# Large ribosomal subunit protein bL33B (rpmG2) in Mycobacteroides abscessus

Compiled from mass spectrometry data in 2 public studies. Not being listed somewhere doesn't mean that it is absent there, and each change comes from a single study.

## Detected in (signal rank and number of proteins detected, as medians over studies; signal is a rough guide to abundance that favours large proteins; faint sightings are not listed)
* cultured cells — #120 of 2700 (1 study)

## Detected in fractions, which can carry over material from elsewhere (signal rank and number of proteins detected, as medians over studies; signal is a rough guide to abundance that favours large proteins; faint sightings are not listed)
* cultured cells, extracellular vesicles — #2 of 89 (1 study)
* 16HBE14o- cells, microvesicles (Homo sapiens with Mycobacteroides abscessus) — #320 of 4500 (1 study)